Proteins co-purifying with SUZ12 from mouse embryonic stem cell nuclear extracts

SUZ12 is a core subunit of Polycomb Repressive Complex 2 (PRC2), the enzyme that mono-, di- and tri-methylates histone H3 lysine 27 to silence developmental genes. SUZ12 was immunoprecipitated from nuclear extracts of mouse E14 embryonic stem cells, here a control line carrying an empty CRISPR vector, and co-purifying proteins were compared with a non-specific IgG pull-down from the same cells. Proteins enriched over IgG are candidate partners of SUZ12.

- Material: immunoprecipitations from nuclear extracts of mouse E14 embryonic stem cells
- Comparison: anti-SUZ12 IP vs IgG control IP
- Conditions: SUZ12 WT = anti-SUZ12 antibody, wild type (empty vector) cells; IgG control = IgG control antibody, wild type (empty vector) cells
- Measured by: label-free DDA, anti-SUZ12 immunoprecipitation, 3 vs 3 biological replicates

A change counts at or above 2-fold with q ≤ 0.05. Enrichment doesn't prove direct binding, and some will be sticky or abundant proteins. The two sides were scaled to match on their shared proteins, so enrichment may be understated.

Of 1772 proteins compared, 24 were enriched.

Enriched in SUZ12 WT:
- Lcor, Ligand dependent nuclear receptor corepressor [2700×, 3/3 agree, q=0.0008]
- Ezh1, Histone-lysine N-methyltransferase EZH1 [2200×, 3/3 agree, q=0.001]
- Mtf2, Metal-response element-binding transcription factor 2 [1900×, 3/3 agree, q=0.0003]
- Ezh2, Histone-lysine N-methyltransferase EZH2 [810×, 3/3 agree, q=0.0003]
- Suz12, Polycomb protein Suz12 [320×, 3/3 agree, q=0.0003]
- Eed, Polycomb protein EED [320×, 3/3 agree, q=0.0003]
- Jarid2, Protein Jumonji [160×, 3/3 agree, q=0.004]
- Rbbp7, Histone-binding protein RBBP7 [97×, 3/3 agree, q=0.0003]
- Rbbp4, Histone-binding protein RBBP4 [80×, 3/3 agree, q=0.0008]
- Pum3, Pumilio homolog 3 [3.8×, 3/3 agree, q=0.02]

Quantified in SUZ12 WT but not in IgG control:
- Epop, Elongin BC and Polycomb repressive complex 2-associated protein [3/3 replicates]
- Hectd4, HECT domain E3 ubiquitin protein ligase 4 [3/3 replicates]
- Phf1, PHD finger protein 1 [3/3 replicates]
- Ppil3, Peptidyl-prolyl cis-trans isomerase-like 3 [3/3 replicates]
- Prc1, Protein regulator of cytokinesis 1 [3/3 replicates]
- Sin3b, Paired amphipathic helix protein Sin3b [3/3 replicates]
- Ralgapb, Ral GTPase-activating protein subunit beta [3/3 replicates]
- Ezhip, EZH inhibitory protein [3/3 replicates]
- Tbc1d10b, TBC1 domain family member 10B [3/3 replicates]
- Rab6a, Ras-related protein Rab-6A [3/3 replicates]
- Zbtb43, Zinc finger and BTB domain-containing protein 43 [3/3 replicates]
- Phf19, PHD finger protein 19 [3/3 replicates]
- Ube2d3/Ube2d2, Ubiquitin-conjugating enzyme E2 D3 [3/3 replicates]
- Naa10, N-alpha-acetyltransferase 10 [3/3 replicates]

The most enriched proteins are the PRC2 core (EZH1, EZH2, SUZ12, EED, RBBP4, RBBP7) together with accessory subunits of both PRC2.1 (MTF2, PHF1, EPOP, and the PALI1 product of the Lcor locus) and PRC2.2 (JARID2). EZHIP, a known PRC2 inhibitor, is also recovered. Several proteins that were not detected in the IgG control but show no known PRC2 link, such as PPIL3 or NAA10, may be non-specific background rather than true partners.